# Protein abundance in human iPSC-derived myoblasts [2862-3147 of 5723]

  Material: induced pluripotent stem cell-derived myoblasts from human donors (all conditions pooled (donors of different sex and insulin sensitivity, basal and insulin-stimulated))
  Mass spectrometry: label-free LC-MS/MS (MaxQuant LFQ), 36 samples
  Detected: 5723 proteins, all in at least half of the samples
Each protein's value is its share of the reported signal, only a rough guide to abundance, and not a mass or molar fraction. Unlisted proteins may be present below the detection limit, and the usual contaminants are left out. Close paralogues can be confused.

BCKDHB [P21953]: 29 ppm; TOLLIP [Q9H0E2]: 29 ppm; ACSL1 [P33121]: 29 ppm; EPB41 [P11171]: 29 ppm; LTN1 [O94822]: 28 ppm; DDX54 [Q8TDD1]: 28 ppm; LCLAT1 [Q6UWP7]: 28 ppm; DPP9 [Q86TI2]: 28 ppm; NOSIP [Q9Y314]: 28 ppm; NOB1 [Q9ULX3]: 28 ppm.
PI4K2A [Q9BTU6]: 28 ppm; EMC7 [Q9NPA0]: 28 ppm; SMAD2 [Q15796]: 28 ppm; ABCF3 [Q9NUQ8]: 28 ppm; JAGN1 [Q8N5M9]: 28 ppm; GNL2 [Q13823]: 28 ppm; MTG1 [Q9BT17]: 28 ppm; MRPS16 [Q9Y3D3]: 28 ppm; SLC39A6 [Q13433]: 28 ppm; ANKHD1 [Q8IWZ3]: 28 ppm.
PDPK1/PDPK2P [O15530]: 28 ppm; CHMP4A [E9PQ80]: 28 ppm; UFSP2 [Q9NUQ7]: 28 ppm; SCAMP4 [Q969E2]: 28 ppm; GOLM1 [Q8NBJ4]: 28 ppm; GNAI3 [P08754]: 28 ppm; NENF [Q9UMX5]: 28 ppm; NMRAL1 [Q9HBL8]: 28 ppm; SMG8 [Q8ND04]: 28 ppm; HSPBP1 [Q9NZL4]: 28 ppm.
MRPS18A [Q9NVS2]: 28 ppm; SCAMP1 [O15126]: 28 ppm, found in 35 of 36; HEXIM1 [O94992]: 28 ppm; WASF2 [Q9Y6W5]: 28 ppm, found in 35 of 36; POMP [Q9Y244]: 28 ppm; WDR75 [Q8IWA0]: 28 ppm; PSMG1 [O95456]: 28 ppm; MAZ [P56270]: 28 ppm; CLCC1 [Q96S66]: 28 ppm; RNF20 [Q5VTR2]: 28 ppm.
RBM34 [P42696]: 28 ppm; COMMD8 [Q9NX08]: 28 ppm; AIDA [Q96BJ3]: 28 ppm; LARP7 [Q4G0J3]: 28 ppm; NOP9 [Q86U38]: 28 ppm; DPH5 [Q9H2P9]: 28 ppm, found in 33 of 36; DUSP23 [Q9BVJ7]: 28 ppm; ISCU [Q9H1K1]: 28 ppm; XPC [Q01831]: 28 ppm; NAA35 [Q5VZE5]: 28 ppm.
UBE4B [O95155]: 27 ppm; TNFAIP2 [Q03169]: 27 ppm; ANKS1A [Q92625]: 27 ppm; GMDS [O60547]: 27 ppm; EIPR1 [Q53HC9]: 27 ppm; LAMTOR3 [Q9UHA4]: 27 ppm; SCRN2 [Q96FV2]: 27 ppm; HIKESHI [Q53FT3]: 27 ppm; DDX50 [Q9BQ39]: 27 ppm; NUBP1 [P53384]: 27 ppm.
HSDL1 [Q3SXM5]: 27 ppm; NCEH1 [Q6PIU2]: 27 ppm; MED1 [Q15648]: 27 ppm; CHST14 [Q8NCH0]: 27 ppm; PQBP1 [O60828]: 27 ppm; ASAP2 [O43150]: 27 ppm; KIF3B [O15066]: 27 ppm; IRF2BP1 [Q8IU81]: 27 ppm; ISOC1 [Q96CN7]: 27 ppm; TMED1 [Q13445]: 27 ppm.
VIRMA [Q69YN4]: 27 ppm; SCYL2 [Q6P3W7]: 27 ppm; NIP7 [Q9Y221]: 27 ppm; RAB31 [Q13636]: 27 ppm; COLEC12 [Q5KU26]: 27 ppm; NRCAM [Q92823]: 27 ppm; RAD21 [O60216]: 27 ppm; UBE2A [P49459]: 27 ppm; DDX20 [Q9UHI6]: 27 ppm; SYNPO2 [Q9UMS6]: 27 ppm, found in 32 of 36.
ERLEC1 [Q96DZ1]: 27 ppm; KPNA6 [O60684]: 27 ppm; FKBP7 [Q9Y680]: 27 ppm; ZC3H14 [Q6PJT7]: 27 ppm; NEB [P20929]: 27 ppm; DHRS4 [Q9BTZ2]: 27 ppm; CARS2 [Q9HA77]: 27 ppm; SYNJ2BP [P57105]: 27 ppm; RNF2 [Q99496]: 27 ppm; NDUFS6 [O75380]: 27 ppm.
SHROOM2 [Q13796]: 27 ppm; UBR5 [O95071]: 27 ppm; NCOR1 [O75376]: 27 ppm; TTC17 [Q96AE7]: 27 ppm; TLE1 [Q04724]: 27 ppm; CWC27 [Q6UX04]: 27 ppm; MYL6B [P14649]: 26 ppm; POGLUT2 [Q6UW63]: 26 ppm; TRA2A [Q13595]: 26 ppm; PDCD4 [Q53EL6]: 26 ppm.
MRPL58 [Q14197]: 26 ppm; RHEB [Q15382]: 26 ppm; PPP1R9B [Q96SB3]: 26 ppm; TGFBI [Q15582]: 26 ppm, found in 32 of 36; TBC1D4 [O60343]: 26 ppm; SNTB2 [Q13425]: 26 ppm; SORT1 [Q99523]: 26 ppm; SNX4 [O95219]: 26 ppm; TSC2 [P49815]: 26 ppm; TAOK1 [Q7L7X3]: 26 ppm.
SHPK [Q9UHJ6]: 26 ppm; NADK2 [Q4G0N4]: 26 ppm, found in 35 of 36; COASY [Q13057]: 26 ppm; C1orf198 [Q9H425]: 26 ppm; RBBP6 [Q7Z6E9]: 26 ppm; MARK2 [Q7KZI7]: 26 ppm; IFT27 [Q9BW83]: 26 ppm; EHMT1 [Q9H9B1]: 26 ppm; TIMM9 [Q9Y5J7]: 26 ppm; FBLN2 [P98095]: 26 ppm.
IGBP1 [P78318]: 26 ppm; NXF1 [Q9UBU9]: 26 ppm; GTF2F1 [P35269]: 26 ppm; VPS33B [Q9H267]: 26 ppm; MT-CO1 [P00395]: 26 ppm, found in 28 of 36; APAF1 [O14727]: 26 ppm; MAD2L1 [Q13257]: 26 ppm; STXBP1 [P61764]: 26 ppm, found in 34 of 36; TELO2 [Q9Y4R8]: 26 ppm; NGFR [P08138]: 26 ppm, found in 32 of 36.
GTPBP1 [O00178]: 26 ppm; ARHGEF10 [O15013]: 26 ppm; OTUD6B [Q8N6M0]: 26 ppm; WASL [O00401]: 26 ppm; PDPR [Q8NCN5]: 26 ppm; RMDN3 [Q96TC7]: 26 ppm; NMD3 [Q96D46]: 26 ppm; ARHGEF18 [Q6ZSZ5]: 26 ppm; EPM2AIP1 [Q7L775]: 26 ppm; TGFB2 [P61812]: 26 ppm, found in 35 of 36.
DDX10 [Q13206]: 26 ppm; RILPL1 [Q5EBL4]: 26 ppm; ACSS2 [Q9NR19]: 26 ppm; MTHFS [P49914]: 26 ppm; MBOAT7 [Q96N66]: 26 ppm; TMBIM6 [P55061]: 26 ppm; DHTKD1 [Q96HY7]: 26 ppm; RPRD2 [Q5VT52]: 26 ppm; NTMT1 [Q9BV86]: 26 ppm; RHOT1 [Q8IXI2]: 26 ppm.
PLXND1 [Q9Y4D7]: 25 ppm; GPT2 [Q8TD30]: 25 ppm; SELENOH [Q8IZQ5]: 25 ppm; CPS1 [P31327]: 25 ppm; RFC4 [P35249]: 25 ppm; ASL [P04424]: 25 ppm; RAB13 [P51153]: 25 ppm; GABPA [Q06546]: 25 ppm; HTATIP2 [Q9BUP3]: 25 ppm; ARSA [P15289]: 25 ppm.
ACTN4 [K7EJH8]: 25 ppm, found in 26 of 36; TUFT1 [Q9NNX1]: 25 ppm, found in 28 of 36; LARP4 [Q71RC2]: 25 ppm; AAGAB [Q6PD74]: 25 ppm; STK38 [Q15208]: 25 ppm; SLC7A5 [Q01650]: 25 ppm; TMEM109 [Q9BVC6]: 25 ppm; MAP2 [P11137]: 25 ppm; PTRH2 [Q9Y3E5]: 25 ppm; DBR1 [Q9UK59]: 25 ppm.
TMED5 [Q9Y3A6]: 25 ppm; ITGA1 [P56199]: 25 ppm; GABARAPL2 [P60520]: 25 ppm; HSPA14 [Q0VDF9]: 25 ppm; STAMBP [O95630]: 25 ppm; CCDC9 [Q9Y3X0]: 25 ppm; CAMSAP2 [Q08AD1]: 25 ppm; DGKA [P23743]: 25 ppm; MRPL24 [Q96A35]: 25 ppm; YIPF5 [Q969M3]: 25 ppm, found in 35 of 36.
CPQ [Q9Y646]: 25 ppm; PPP6C [O00743]: 25 ppm; BIRC6 [Q9NR09]: 25 ppm; PPP2R5E [Q16537]: 25 ppm; RAB9A [P51151]: 25 ppm; OCRL [Q01968]: 25 ppm; ARAP1 [Q96P48]: 25 ppm; SAFB2 [Q14151]: 25 ppm; FXN [Q16595]: 25 ppm; WIZ [O95785]: 25 ppm.
STX5 [Q13190]: 25 ppm; SLC29A1 [Q99808]: 25 ppm; RPP30 [P78346]: 25 ppm; EARS2 [Q5JPH6]: 25 ppm; SACS [Q9NZJ4]: 25 ppm; EXOC8 [Q8IYI6]: 25 ppm; CTSL [P07711]: 25 ppm; RABL6 [Q3YEC7]: 25 ppm; LZTFL1 [Q9NQ48]: 25 ppm; QTRT2 [Q9H974]: 25 ppm, found in 35 of 36.
AKR1C1 [Q04828]: 25 ppm; UTP6 [Q9NYH9]: 25 ppm; CCDC93 [Q567U6]: 25 ppm; ACO1 [P21399]: 25 ppm; POLD1 [P28340]: 25 ppm, found in 35 of 36; DAPK3 [O43293]: 25 ppm; RIOX1 [Q9H6W3]: 25 ppm; UTP18 [Q9Y5J1]: 24 ppm; VPS53 [Q5VIR6]: 24 ppm; TTC9C [Q8N5M4]: 24 ppm.
CCDC51 [Q96ER9]: 24 ppm; WBP2 [Q969T9]: 24 ppm; MAVS [Q7Z434]: 24 ppm; NT5DC2 [Q9H857]: 24 ppm; MCU [Q8NE86]: 24 ppm; PPP1R2/PPP1R2B [P41236]: 24 ppm; PRR14L [Q5THK1]: 24 ppm, found in 32 of 36; WDR55 [Q9H6Y2]: 24 ppm; WDR33 [Q9C0J8]: 24 ppm; TBC1D5 [Q92609]: 24 ppm.
DYNLT1 [P63172]: 24 ppm; SFSWAP [Q12872]: 24 ppm; DPM3 [Q9P2X0]: 24 ppm; RPAP1 [Q9BWH6]: 24 ppm; MRPL27 [Q9P0M9]: 24 ppm; NDUFB5 [O43674]: 24 ppm; DDX39A [O00148]: 24 ppm; LRRC57 [Q8N9N7]: 24 ppm; CLCN7 [P51798]: 24 ppm, found in 32 of 36; BET1 [O15155]: 24 ppm.
LSG1 [Q9H089]: 24 ppm; NMT2 [O60551]: 24 ppm; EXOSC6 [Q5RKV6]: 24 ppm; NCOA5 [Q9HCD5]: 24 ppm; PPP1CC [P36873]: 24 ppm; CRELD1 [Q96HD1]: 24 ppm; NCDN [Q9UBB6]: 24 ppm; RABGGTA [Q92696]: 24 ppm; POLR1D [Q9Y2S0]: 24 ppm; DHX57 [Q6P158]: 24 ppm.
COPS7A [Q9UBW8]: 24 ppm; SRPRA [P08240]: 24 ppm; TACC1 [O75410]: 24 ppm; ATP6V0A1 [Q93050]: 24 ppm; UBXN4 [Q92575]: 24 ppm, found in 34 of 36; OARD1 [Q9Y530]: 24 ppm; DCK [P27707]: 24 ppm; ELP2 [Q6IA86]: 24 ppm; AKAP8 [O43823]: 24 ppm; TRAM1 [Q15629]: 24 ppm, found in 35 of 36.
UPF2 [Q9HAU5]: 24 ppm; BLOC1S5 [Q8TDH9]: 24 ppm; TMA16 [Q96EY4]: 24 ppm, found in 31 of 36; COMMD9 [Q9P000]: 24 ppm; HMGN1 [P05114]: 24 ppm; FNDC3B [Q53EP0]: 24 ppm; TFCP2 [Q12800]: 24 ppm; VPS28 [Q9UK41]: 24 ppm; BCAM [P50895]: 24 ppm; KIF13B [Q9NQT8]: 24 ppm.
VWA8 [A3KMH1]: 24 ppm; MRPL2 [Q5T653]: 24 ppm; HARS2 [P49590]: 24 ppm; ATP5PF [P18859]: 23 ppm; THOC1 [Q96FV9]: 23 ppm; NAV1 [Q8NEY1]: 23 ppm; HABP4 [Q5JVS0]: 23 ppm; NGDN [Q8NEJ9]: 23 ppm; PRPF38A [Q8NAV1]: 23 ppm; CNOT3 [O75175]: 23 ppm.
POLB [P06746]: 23 ppm; PLCD1 [P51178]: 23 ppm; AS3MT [Q9HBK9]: 23 ppm; GNAQ [P50148]: 23 ppm; CSNK1D [P48730]: 23 ppm; PODXL [O00592]: 23 ppm, found in 33 of 36; NR2F1 [P10589]: 23 ppm; UQCRB [P14927]: 23 ppm; ATE1 [O95260]: 23 ppm, found in 32 of 36; THY1 [P04216]: 23 ppm, found in 35 of 36.
POGZ [Q7Z3K3]: 23 ppm; LYPLAL1 [Q5VWZ2]: 23 ppm; SCAF4 [O95104]: 23 ppm; CEMIP2 [Q9UHN6]: 23 ppm; DDX24 [Q9GZR7]: 23 ppm; CD99L2 [Q8TCZ2]: 23 ppm, found in 34 of 36.